Title: ATP-dependent 6-phosphofructokinase (pfk), Trypanosoma cruzi

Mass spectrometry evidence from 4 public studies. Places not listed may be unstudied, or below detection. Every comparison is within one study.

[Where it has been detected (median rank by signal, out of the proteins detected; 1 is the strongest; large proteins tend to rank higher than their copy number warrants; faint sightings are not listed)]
- amastigotes — rank 230 of 4700 (1 study)
- epimastigotes — rank 400 of 7500 (1 study)
- cultured cells — rank 300 of 3200 (3 studies, 130 to 310)
- trypomastigotes — rank 410 of 3400 (1 study)
- cultured cells (Trypanosoma cruzi with Rattus norvegicus) — rank 450 of 3100 (1 study)
- cultured cells — rank 460 of 1900 (1 study)

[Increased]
- cell-derived trypomastigotes vs epimastigotes [Trypanosoma cruzi Sylvio X10 cell culture-derived trypomastigotes from infected H9-C2 cardiomyocyte cultures vs Trypanosoma cruzi Sylvio X10 epimastigotes from axenic culture]: 2.1x (n=4)